Title: Drosophila melanogaster ras Inosine-5'-monophosphate dehydrogenase [Q07152]

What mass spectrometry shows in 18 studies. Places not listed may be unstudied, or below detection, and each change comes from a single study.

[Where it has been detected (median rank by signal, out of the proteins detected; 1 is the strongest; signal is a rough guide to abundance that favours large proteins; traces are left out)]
  embryo — no. 210 of 1600 (1 study)
  preblastoderm embryo extract — no. 300 of 2500 (1 study)
  prepupa — no. 700 of 6900 (1 study)
  S2R+ cells — no. 1100 of 4200 (1 study)
  head — no. 1400 of 5300 (3 studies, 770 to 1400)
  larva — no. 1400 of 5100 (2 studies, 850 to 1900)
  whole body — no. 1500 of 4900 (2 studies, 940 to 2000)
  S2 cells — no. 880 of 1400 (1 study)
  S2 cells (Drosophila melanogaster with Cricket paralysis virus) — no. 910 of 1400 (1 study)
  flight muscle — no. 1600 of 2200 (1 study)
  midgut — no. 1600 of 2400 (1 study)
  testis — no. 3300 of 5700 (1 study)

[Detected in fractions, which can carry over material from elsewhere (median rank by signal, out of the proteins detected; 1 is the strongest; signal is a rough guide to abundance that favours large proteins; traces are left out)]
  L2-4 cells, soluble nuclear extract — no. 570 of 3800 (1 study)
  brain, mitochondria — no. 470 of 2000 (1 study)
  L2-4 cells, chromatin — no. 650 of 3400 (1 study)
  L2-4 cells, cytoplasm — no. 940 of 3300 (1 study)
  L2-4 cells, membranes — no. 1100 of 3900 (1 study)

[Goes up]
  POLγ exonuclease-deficient mtDNA mutator vs tamas wild-type control, in fat body of third instar Drosophila melanogaster larvae: 1.7x (n=4)
  P. entomophila infection (16 h) vs uninfected, in dissected guts of adult female Drosophila melanogaster: 1.6x (n=5)
  0 h RPF vs -4 h RPF, in midguts of w1118 Drosophila melanogaster animals: 2x (n=4)
  germ-free vs conventionally reared, in whole Drosophila melanogaster flies: 5.7x (n=3)

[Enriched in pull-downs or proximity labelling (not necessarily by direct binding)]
  cytosolic V5-TurboID vs lacZ without TurboID, in NeutrAvidin pull-downs of biotinylated proteins from fat body of Drosophila melanogaster larvae 0 h after wing imaginal disc ablation: quantified only in cytosolic V5-TurboID (n=3)
  cytosolic V5-TurboID vs lacZ without TurboID, in NeutrAvidin pull-downs of biotinylated proteins from fat body of non-ablated Drosophila melanogaster larvae, sampled at the 0 h time point: quantified only in cytosolic V5-TurboID (n=3)
  Golgi Mgat2-TurboID vs lacZ without TurboID, in NeutrAvidin pull-downs of biotinylated proteins from fat body of non-ablated Drosophila melanogaster larvae, sampled at the 6 h time point: quantified only in Golgi Mgat2-TurboID (n=3)